== Lipids of uncrushed optic nerve in wild-type C57BL/6J mice with and without light stimulation ==

Optic nerves, which carry retinal ganglion cell axons wrapped in myelin, were taken from wild-type C57BL/6J mice that had no optic nerve crush. Some mice received the blue-light stimulation used to activate channelrhodopsin-2 in a companion transgenic line, and the rest did not. Because wild-type mice lack channelrhodopsin, this comparison shows what light exposure alone does to the nerve's lipids. Lipids were extracted with chloroform and methanol and profiled by reversed-phase LC-MS/MS in positive ion mode.

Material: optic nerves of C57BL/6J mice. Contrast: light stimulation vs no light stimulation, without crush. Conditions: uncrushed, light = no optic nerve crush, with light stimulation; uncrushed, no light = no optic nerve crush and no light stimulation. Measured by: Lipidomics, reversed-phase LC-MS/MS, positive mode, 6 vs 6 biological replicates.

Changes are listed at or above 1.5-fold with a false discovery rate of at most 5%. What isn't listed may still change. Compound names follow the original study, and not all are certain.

Of 166 compounds compared, none was higher and 2 lower in “uncrushed, light” than in “uncrushed, no light”.

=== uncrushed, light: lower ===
metabolite,fold change,consistent replicates,q
GlcCer 18:1;O2/24:0,9.6x,6/6,0.02

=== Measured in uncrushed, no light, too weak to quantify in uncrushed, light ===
molecule,replicates detected
HexCer 18:0;O2/22:0;O,6/6

Both hexosylceramides listed are lower in the light-stimulated nerves, and one was not detected in any light-stimulated sample. Mass spectrometry cannot tell glucosylceramide from galactosylceramide, and in myelinated nerve galactosylceramide is the main form, so the 'GlcCer' label may stand for either sugar. The hydroxylated fatty acid of the second species is typical of myelin galactolipids.